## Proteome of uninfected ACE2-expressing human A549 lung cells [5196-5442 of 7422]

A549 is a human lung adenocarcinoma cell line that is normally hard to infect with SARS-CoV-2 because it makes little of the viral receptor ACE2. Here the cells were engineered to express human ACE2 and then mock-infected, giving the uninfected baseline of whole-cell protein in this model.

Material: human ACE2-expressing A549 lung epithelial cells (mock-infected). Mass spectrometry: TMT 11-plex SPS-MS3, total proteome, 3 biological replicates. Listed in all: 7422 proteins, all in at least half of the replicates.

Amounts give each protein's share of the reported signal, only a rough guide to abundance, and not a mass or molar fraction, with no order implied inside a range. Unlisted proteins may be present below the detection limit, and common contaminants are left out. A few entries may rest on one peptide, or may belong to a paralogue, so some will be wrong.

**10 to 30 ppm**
ABCB6 ATP-binding cassette sub-family B member 6
ACYP2 Acylphosphatase-2
ADGRG6 Adhesion G-protein coupled receptor G6
AGAP3 Arf-GAP with GTPase, ANK repeat and PH domain-containing protein 3
AGMAT Guanidino acid hydrolase, mitochondrial
AK6 Adenylate kinase isoenzyme 6
ALS2 Alsin
AMFR E3 ubiquitin-protein ligase AMFR
ANAPC5 Anaphase-promoting complex subunit 5
ANKRD27 Ankyrin repeat domain-containing protein 27
ANKRD50 Ankyrin repeat domain-containing protein 50
ANO8 Anoctamin-8
ARHGAP26 Rho GTPase-activating protein 26
ARID4B AT-rich interactive domain-containing protein 4B
ARL14EP ARL14 effector protein
ARNT Aryl hydrocarbon receptor nuclear translocator
ATG12 Ubiquitin-like protein ATG12
ATL1 Atlastin-1
ATRAID All-trans retinoic acid-induced differentiation factor
BAZ2A Bromodomain adjacent to zinc finger domain protein 2A
BCL3 B-cell lymphoma 3 protein
BDP1 Transcription factor TFIIIB component B'' homolog
BLTP3B Bridge-like lipid transfer protein family member 3B
BORCS7 BLOC-1-related complex subunit 7
BRD10 Uncharacterized bromodomain-containing protein 10
BRD2 Bromodomain-containing protein 2
C14orf119 Uncharacterized protein C14orf119
C1orf174 UPF0688 protein C1orf174
C3orf38 Uncharacterized protein C3orf38
CANT1 Soluble calcium-activated nucleotidase 1
CAPN13 Calpain-13
CCDC80 Coiled-coil domain-containing protein 80
CCDC9B Coiled-coil domain-containing protein 9B
CCM2 Cerebral cavernous malformations 2 protein
CCNL1 Cyclin-L1
CDCP1 CUB domain-containing protein 1
CDK2AP1 Cyclin-dependent kinase 2-associated protein 1
CDK4 Cyclin-dependent kinase 4
CDK5RAP2 CDK5 regulatory subunit-associated protein 2
CGN Cingulin
CIB1 Calcium and integrin-binding protein 1
CORO2A Coronin-2A
COX14 Cytochrome c oxidase assembly protein COX14
COX20 Cytochrome c oxidase assembly protein COX20, mitochondrial
CPSF4 Cleavage and polyadenylation specificity factor subunit 4
CRYL1 Lambda-crystallin homolog
CWC22 Pre-mRNA-splicing factor CWC22 homolog
DCAF8 DDB1- and CUL4-associated factor 8
DDX49 Probable ATP-dependent RNA helicase DDX49
DENND4A C-myc promoter-binding protein
DGUOK Deoxyguanosine kinase, mitochondrial
DHX33 ATP-dependent RNA helicase DHX33
DKK1 Dickkopf-related protein 1
DMXL2 DmX-like protein 2
DNAJB2 DnaJ homolog subfamily B member 2
DNASE1L1 Deoxyribonuclease-1-like 1
DNHD1 Dynein heavy chain domain-containing protein 1
DNTTIP1 Deoxynucleotidyltransferase terminal-interacting protein 1
DRAP1 Dr1-associated corepressor
DROSHA Ribonuclease 3
DTD2 D-aminoacyl-tRNA deacylase 2
EIF4EBP2 Eukaryotic translation initiation factor 4E-binding protein 2
ELF1 ETS-related transcription factor Elf-1
ELOVL1 Very long chain fatty acid elongase 1
EML3 Echinoderm microtubule-associated protein-like 3
EP300 Histone acetyltransferase p300
EPB41L4B Band 4.1-like protein 4B
EXD2 Exonuclease 3'-5' domain-containing protein 2
FAM111A Serine protease FAM111A
FAM133B Protein FAM133B
FARP1 FERM, ARHGEF and pleckstrin domain-containing protein 1
FBXO28 F-box only protein 28
FBXO30 F-box only protein 30
FBXO38 F-box only protein 38
FEM1B Protein fem-1 homolog B
FHL1 Four and a half LIM domains protein 1
FRMD8 FERM domain-containing protein 8
GCNT3 Beta-1,3-galactosyl-O-glycosyl-glycoprotein beta-1,6-N-acetylglucosaminyltransferase 3
GFER FAD-linked sulfhydryl oxidase ALR
GKAP1 G kinase-anchoring protein 1
GNB5 Guanine nucleotide-binding protein subunit beta-5
GOLGA8Q Golgin subfamily A member 8Q
GPR107 Protein GPR107
GUSB Beta-glucuronidase
HAUS1 HAUS augmin-like complex subunit 1
HAUS8 HAUS augmin-like complex subunit 8
HAX1 HCLS1-associated protein X-1
HDAC3 Histone deacetylase 3
HEXD Hexosaminidase D
HMGN5 High mobility group nucleosome-binding domain-containing protein 5
ICMT Protein-S-isoprenylcysteine O-methyltransferase
IMP3 U3 small nucleolar ribonucleoprotein protein IMP3
INIP SOSS complex subunit C
INTS12 Integrator complex subunit 12
ISG20L2 Interferon-stimulated 20 kDa exonuclease-like 2
ITFG1 T-cell immunomodulatory protein
JAK3 Tyrosine-protein kinase JAK3
KANK1 KN motif and ankyrin repeat domain-containing protein 1
KANSL1 KAT8 regulatory NSL complex subunit 1
KATNA1 Katanin p60 ATPase-containing subunit A1
KCTD10 BTB/POZ domain-containing adapter for CUL3-mediated RhoA degradation protein 3
KHDC4 KH homology domain-containing protein 4
KHNYN Protein KHNYN
KRAS GTPase KRas
KSR1 Kinase suppressor of Ras 1
LAMA1 Laminin subunit alpha-1
LDLRAP1 Low density lipoprotein receptor adapter protein 1
LENG8 Leukocyte receptor cluster member 8
LRCH3 DISP complex protein LRCH3
LRMDA Leucine-rich melanocyte differentiation-associated protein
LRRC1 Leucine-rich repeat-containing protein 1
LUM Lumican
LYST Lysosomal-trafficking regulator
MACO1 Macoilin
MAFG Transcription factor MafG
MAP3K4 Mitogen-activated protein kinase kinase kinase 4
MAPK9 Mitogen-activated protein kinase 9
MEAF6 Chromatin modification-related protein MEAF6
MED17 Mediator of RNA polymerase II transcription subunit 17
MED27 Mediator of RNA polymerase II transcription subunit 27
MED8 Mediator of RNA polymerase II transcription subunit 8
MEF2D Myocyte-specific enhancer factor 2D
MGST2 Microsomal glutathione S-transferase 2
MKLN1 Muskelin
MMP14 Matrix metalloproteinase-14
MOB3A MOB kinase activator 3A
MPG DNA-3-methyladenine glycosylase
MROH1 Maestro heat-like repeat-containing protein family member 1
MST1R Macrophage-stimulating protein receptor
MTERF3 Transcription termination factor 3, mitochondrial
NBEAL1 Neurobeachin-like protein 1
NBEAL2 Neurobeachin-like protein 2
NGLY1 Peptide-N(4)-(N-acetyl-beta-glucosaminyl)asparagine amidase
NGRN Neugrin
NHLRC3 NHL repeat-containing protein 3
NIPSNAP3A Protein NipSnap homolog 3A
NKAP NF-kappa-B-activating protein
NLRX1 NLR family member X1
NR2C2AP Nuclear receptor 2C2-associated protein
NR3C2 Mineralocorticoid receptor
NSUN4 5-cytosine rRNA methyltransferase NSUN4
NT5DC3 5'-nucleotidase domain-containing protein 3
NUDT18 8-oxo-dGDP phosphatase NUDT18
OFD1 Centriole and centriolar satellite protein OFD1
OPLAH 5-oxoprolinase
OSBPL1A Oxysterol-binding protein-related protein 1
OSBPL2 Oxysterol-binding protein-related protein 2
PAFAH2 Platelet-activating factor acetylhydrolase 2, cytoplasmic
PARS2 Probable proline--tRNA ligase, mitochondrial
PCNT Pericentrin
PEX11B Peroxisomal membrane protein 11B
PEX13 Peroxisomal membrane protein PEX13
PEX16 Peroxisomal membrane protein PEX16
PEX6 Peroxisomal ATPase PEX6
PGK2 Phosphoglycerate kinase 2
PHC3 Polyhomeotic-like protein 3
PHF21A PHD finger protein 21A
PIAS1 E3 SUMO-protein ligase PIAS1
PIBF1 Progesterone-induced-blocking factor 1
PIK3R1 Phosphatidylinositol 3-kinase regulatory subunit alpha
PIP5K1A Phosphatidylinositol 4-phosphate 5-kinase type-1 alpha
PIP5K1C Phosphatidylinositol 4-phosphate 5-kinase type-1 gamma
PLAAT3 Phospholipase A and acyltransferase 3
PMS2P11 Putative postmeiotic segregation increased 2-like protein 11
POLE DNA polymerase epsilon catalytic subunit A
POLR1F DNA-directed RNA polymerase I subunit RPA43
POLR3B DNA-directed RNA polymerase III subunit RPC2
POMP Proteasome maturation protein
POP4 Ribonuclease P protein subunit p29
PPM1H Protein phosphatase 1H
PPP1R13B Apoptosis-stimulating of p53 protein 1
PPP6R2 Serine/threonine-protein phosphatase 6 regulatory subunit 2
PRMT7 Protein arginine N-methyltransferase 7
PRPF38A Pre-mRNA-splicing factor 38A
PRUNE1 Exopolyphosphatase PRUNE1
PSEN1 Presenilin-1
PTS 6-pyruvoyl tetrahydrobiopterin synthase
PYGO2 Pygopus homolog 2
QSOX2 Sulfhydryl oxidase 2
RAB22A Ras-related protein Rab-22A
RAB29 Ras-related protein Rab-7L1
RAB3IL1 Guanine nucleotide exchange factor for Rab-3A
RAD18 E3 ubiquitin-protein ligase RAD18
RAD9A Cell cycle checkpoint control protein RAD9A
RANBP10 Ran-binding protein 10
RARRES1 Retinoic acid receptor responder protein 1
REL Proto-oncogene c-Rel
RELB Transcription factor RelB
RGS19 Regulator of G-protein signaling 19
RNF25 E3 ubiquitin-protein ligase RNF25
RP1 Oxygen-regulated protein 1
RPS6KB2 Ribosomal protein S6 kinase beta-2
RPUSD4 Pseudouridylate synthase RPUSD4, mitochondrial
RUSF1 RUS family member 1
RWDD2B RWD domain-containing protein 2B
S100P Protein S100-P
SAC3D1 SAC3 domain-containing protein 1
SAMD1 Sterile alpha motif domain-containing protein 1
SCD5 Stearoyl-CoA desaturase 5
SCRN3 Secernin-3
SDE2 Splicing regulator SDE2
SELENOF Selenoprotein F
SEPSECS O-phosphoseryl-tRNA(Sec) selenium transferase
SETD1A Histone-lysine N-methyltransferase SETD1A
SETDB1 Histone-lysine N-methyltransferase SETDB1
SEZ6L2 Seizure 6-like protein 2
SGF29 SAGA-associated factor 29
SHROOM3 Protein Shroom3
SIRT3 NAD-dependent protein deacetylase sirtuin-3, mitochondrial
SKA1 SKA complex subunit 1
SLBP Histone RNA hairpin-binding protein
SLC12A7 Solute carrier family 12 member 7
SLC1A4 Neutral amino acid transporter A
SLC25A15 Mitochondrial ornithine transporter 1
SLC25A20 Mitochondrial carnitine/acylcarnitine carrier protein
SLC2A3 Solute carrier family 2, facilitated glucose transporter member 3
SMPDL3B Acid sphingomyelinase-like phosphodiesterase 3b
SMYD2 N-lysine methyltransferase SMYD2
SPARCL1 SPARC-like protein 1
TIMP1 Metalloproteinase inhibitor 1
TLK2 Serine/threonine-protein kinase tousled-like 2
TMEM132A Transmembrane protein 132A
TOE1 Target of EGR1 protein 1
TRAF6 TNF receptor-associated factor 6
TRIM3 Tripartite motif-containing protein 3
TRIM32 E3 ubiquitin-protein ligase TRIM32
TRMT10A tRNA methyltransferase 10 homolog A
TRMT61B tRNA (adenine(58)-N(1))-methyltransferase, mitochondrial
TSKU Tsukushi
TSPAN6 Tetraspanin-6
TTC16 Tetratricopeptide repeat protein 16
TWSG1 Twisted gastrulation protein homolog 1
UBA52 Ubiquitin-ribosomal protein eL40 fusion protein
UBN2 Ubinuclein-2
UPK1B Uroplakin-1b
USP19 Ubiquitin carboxyl-terminal hydrolase 19
USP25 Ubiquitin carboxyl-terminal hydrolase 25
USP34 Ubiquitin carboxyl-terminal hydrolase 34
USP4 Ubiquitin carboxyl-terminal hydrolase 4
VANGL1 Vang-like protein 1
YJU2 Splicing factor YJU2
ZFX Zinc finger X-chromosomal protein
ZFYVE27 Protrudin
ZNF217 Zinc finger protein 217
ZNF280D Zinc finger protein 280D
ZNF384 Zinc finger protein 384
ZNF581 Zinc finger protein 581